== Mus musculus Brat1, Integrator complex assembly factor BRAT1 ==

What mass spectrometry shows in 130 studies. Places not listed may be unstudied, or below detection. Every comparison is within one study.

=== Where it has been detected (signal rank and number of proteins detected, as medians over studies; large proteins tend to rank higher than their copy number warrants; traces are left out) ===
* CGR8 cells	no. 550 of 6000 (1 study)
* quadriceps muscle	no. 460 of 3100 (1 study)
* Hoxb8 progenitor cells	no. 1200 of 4800 (1 study)
* Ba/F3 cells	no. 1700 of 5700 (1 study)
* embryo	no. 1700 of 5700 (1 study)
* head	no. 1900 of 5800 (1 study)
* mast cells	no. 2300 of 6600 (1 study)
* gastruloids	no. 2200 of 5500 (1 study)
* spermatogonia	no. 2300 of 5900 (2 studies, 1900 to 2700)
* B cells	no. 2700 of 7000 (2 studies, 2600 to 2700)
* AML cells	no. 2400 of 5600 (1 study)
* bone marrow monocytes	no. 2100 of 4100 (1 study)
* back skin	no. 2000 of 3600 (1 study)
* spinal cord macrophages	no. 3100 of 8400 (1 study)
* activated B cells	no. 3100 of 7800 (2 studies, 2600 to 3600)
* spermatocytes	no. 3000 of 7000 (1 study)
* subcutaneous adipose tissue	no. 3400 of 8700 (1 study)
* visceral adipose tissue	no. 3400 of 8700 (1 study)
* testis	no. 3100 of 7200 (5 studies, 1600 to 3400)
* activated CD4+ T cells	no. 2500 of 4400 (1 study)
* neocortex	no. 2800 of 5100 (1 study)
* blood progenitor cells	no. 3500 of 8300 (1 study)
* MIN6 cells	no. 3500 of 8300 (1 study)
* Neuro-2a cells	no. 3300 of 7200 (2 studies, 2400 to 4200)
* thymus	no. 3400 of 7900 (2 studies, 2700 to 4100)
* embryonic stem cells	no. 3100 of 6400 (9 studies, middle half 2700 to 3800)
* iKras PDAC cells	no. 2900 of 5100 (1 study)
* embryo head	no. 3500 of 7400 (1 study)
* microglia	no. 3500 of 7000 (5 studies, 3100 to 5900)
* bEnd.3 cells	no. 3000 of 5300 (2 studies, 2700 to 3400)
* colon epithelial cells	no. 2900 of 4700 (1 study)
* somites	no. 3700 of 7500 (1 study)
* IMG microglial cells	no. 3900 of 8100 (1 study)
* preCFU-E bone marrow progenitors	no. 2900 of 4400 (1 study)
* posterior presomitic mesoderm	no. 3700 of 7400 (1 study)
* anterior presomitic mesoderm	no. 3800 of 7500 (1 study)
* bone marrow-derived macrophages	no. 3900 of 7800 (3 studies, 3600 to 4300)
* preMegE bone marrow progenitors	no. 2900 of 4200 (1 study)
* naive CD4+ T cells	no. 3100 of 4500 (1 study)
* immortalized bone marrow-derived macrophages	no. 3600 of 6300 (1 study)
* late 2-cell embryo	no. 3300 of 5200 (2 studies, 3200 to 3500)
* CD8+ T cells	no. 3800 of 6800 (9 studies, middle half 3600 to 4100)
* cortical neurons (Mus musculus with West Nile virus)	no. 3200 of 4800 (1 study)
* late 1-cell embryo	no. 3400 of 5200 (2 studies, 3300 to 3400)
* gonadal white adipocytes	no. 4100 of 7600 (1 study)
* Th2 cells	no. 4000 of 7200 (2 studies, 3100 to 4800)
* brown adipose tissue	no. 4200 of 7900 (1 study)
* immortalized macrophages	no. 3300 of 4900 (1 study)
* C2C12 cells	no. 3700 of 6100 (2 studies, 3400 to 4100)
* RAW264.7 cells	no. 3800 of 6200 (1 study)
* embryonic fibroblasts	no. 4000 of 6800 (6 studies, 1500 to 5700)
* BMA3.1A7 cells	no. 3700 of 5500 (1 study)
* CD4+ T cells	no. 4200 of 7200 (4 studies, 3300 to 4400)
* preosteoclasts	no. 3700 of 5600 (1 study)
* MutuDC cells	no. 4000 of 6400 (1 study)
* hippocampal neurons	no. 4500 of 8000 (1 study)
* blood myeloid cells	no. 3900 of 6000 (1 study)
* round spermatids	no. 4000 of 6100 (2 studies, 3600 to 4400)
* Th17 cells	no. 4000 of 6000 (1 study)
* cytotoxic T cells	no. 4200 of 6600 (5 studies, 3300 to 4400)
* N9 microglia	no. 4100 of 6300 (1 study)
* bone marrow inflammatory monocytes	no. 4300 of 6700 (1 study)
* glomeruli	no. 5200 of 9700 (1 study)
* primary myoblasts	no. 4100 of 6000 (1 study)
* pelvis	no. 4200 of 6100 (1 study)
* hematopoietic progenitor cells	no. 4300 of 6600 (1 study)
* MH22a cells	no. 4200 of 6300 (1 study)
* spinal cord stem cell cultures	no. 4700 of 7700 (1 study)
* cortical neurons	no. 4500 of 6700 (2 studies, 3100 to 5800)
* podocytes	no. 4700 of 7400 (1 study)
* T cells	no. 4900 of 7400 (1 study)
* B16-F10 cells	no. 4900 of 7400 (1 study)
* lymph node T cells	no. 4900 of 7000 (1 study)
* liver	no. 5300 of 8200 (6 studies, 3900 to 6000)
* BV-2 cells	no. 5300 of 8100 (1 study)
* spleen	no. 5500 of 8800 (2 studies, 5400 to 5700)
* lung	no. 5600 of 8800 (4 studies, 4100 to 5900)
* ovary	no. 5500 of 7900 (1 study)
* striatum	no. 5800 of 8800 (1 study)

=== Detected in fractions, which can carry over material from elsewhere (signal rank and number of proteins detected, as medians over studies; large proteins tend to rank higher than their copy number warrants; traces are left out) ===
* bone marrow, cytoplasm	no. 2100 of 7300 (1 study)

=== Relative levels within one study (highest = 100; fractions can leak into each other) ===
* skeletal muscle 100, bone marrow 18, spleen 16, lung 10
* fractions of neural stem cells: cytosol 100, whole 56, nucleus 13

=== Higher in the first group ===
* cultured mouse cells with wild-type ZNG1 | Beng50 vs untreated, wild-type cells | quantified only in WT Beng50 (n=4)
* immortalized bone-marrow-derived macrophages from mice | Pam3CSK4 (100 ng/mL, 6 h) vs untreated | 2.5-fold (n=3)
* inguinal white adipose tissue of adult male C57BL/6J mice | high-fat diet-induced obesity vs chow-fed control | 1.8-fold (n=5)
* mouse kidney medullary (KM) cells | ethanol vs untreated, in wild-type cells | quantified only in WT EtOH (n=3)
* cytoplasmic fraction of livers from 3-month-old C57BL/6 mice | hepatocyte-specific Atg7 knockout vs control | 2.9-fold
* quiescent primary lung fibroblasts from mice, grown to confluence in culture | 32 °C vs 37 °C, both in 350 mOsm/l medium | 1.5-fold (n=2)
* right ventricle of mice | Pkp2 conditional knockout vs control | 1.9-fold (n=5)
* testes of adult mice | Mov10l1 conditional knockout vs littermate control | 2-fold (n=5)

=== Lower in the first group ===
* B cells purified from lymph nodes of adult C57BL/6 mice | anti-CD40 (40 h) vs naive | 1.5-fold (n=3)
* brain of C57BL/6J mice | 4 weeks vs 1 week of age | 2.3-fold (n=9)
* CD8 T cells from spleen of mice | Ant2 knockout vs wild type | quantified only in Wild type (n=5)
* mouse E14Tg2a embryonic stem cells | serum/LIF steady state vs 2iL ground state | 1.6-fold (n=3)
* kidney of C57BL/6J mice | 4 weeks vs 1 week of age | 1.8-fold (n=10)

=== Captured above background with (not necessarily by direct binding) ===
* streptavidin pull-downs of biotin-tetrazine clicked proteins from mouse DC2.4 dendritic cells | 10 µM sterculic acid vs vehicle, no LPS | 2.1-fold (n=3)
* streptavidin pull-downs of biotin-tetrazine clicked proteins from mouse DC2.4 dendritic cells | 10 µM sterculic acid vs vehicle, both after 100 ng/mL LPS for 24 h | 2.5-fold (n=3)

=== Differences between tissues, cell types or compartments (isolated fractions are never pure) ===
* mouse neural stem cells | nucleus vs whole cell input | 3.9-fold lower (n=4)
* mouse neural stem cells | nucleus vs cytosol | 7.1-fold lower (n=4)

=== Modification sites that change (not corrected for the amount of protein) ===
* S685 phosphorylation (Q8C3R1): mouse 3T3-L1 adipocytes differentiated in culture | dexamethasone vs untreated, both insulin-stimulated | 2.2-fold lower (n=4)
* S685 phosphorylation (Q8C3R1): mouse 3T3-L1 adipocytes differentiated in culture | TNF vs untreated, both insulin-stimulated | 1.8-fold lower (n=4)
* S685 phosphorylation (Q8C3R1): mouse 3T3-L1 adipocytes differentiated in culture | dexamethasone vs untreated, both unstimulated | 3.8-fold lower (n=4)
* S685 phosphorylation (Q8C3R1): mouse Ba/F3 pro-B cells expressing JAK2 | ruxolitinib and EPO vs EPO alone, wild-type JAK2 | 1.6-fold lower (n=4)
* S685 phosphorylation (Q8C3R1): ULK1/ULK2 double knockout mouse embryonic fibroblasts | HBSS starvation (1 h) vs fed DMEM, in ULK1-re-expressing cells | 1.5-fold higher (n=5)
* S743 phosphorylation (Q8C3R1): mouse 3T3-L1 adipocytes differentiated in culture | TNF vs untreated, both insulin-stimulated | 2-fold lower (n=4)
* S746 phosphorylation (Q8C3R1): mouse 3T3-L1 adipocytes differentiated in culture | chronic insulin vs untreated, both insulin-stimulated | 3.6-fold lower (n=4)
* S746 phosphorylation (Q8C3R1): mouse 3T3-L1 adipocytes differentiated in culture | dexamethasone vs untreated, both insulin-stimulated | 3-fold lower (n=4)
* S748 phosphorylation (Q8C3R1): mouse 3T3-L1 adipocytes differentiated in culture | dexamethasone vs untreated, both unstimulated | 5.2-fold lower (n=4)